# SecY protein transport family protein (SEC) in Arabidopsis thaliana

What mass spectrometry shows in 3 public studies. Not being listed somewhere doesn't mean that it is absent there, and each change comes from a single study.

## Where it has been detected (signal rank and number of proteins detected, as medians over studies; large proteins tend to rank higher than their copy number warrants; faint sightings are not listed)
seed	#280 of 7800 (1 study)

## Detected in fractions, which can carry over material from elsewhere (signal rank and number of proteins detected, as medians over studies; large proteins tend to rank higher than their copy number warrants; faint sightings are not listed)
leaf, thylakoid membranes	#540 of 2000 (1 study)

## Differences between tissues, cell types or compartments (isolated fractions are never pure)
purified trichomes vs trichome-depleted leaf — Arabidopsis thaliana — 3.5x higher (n=4)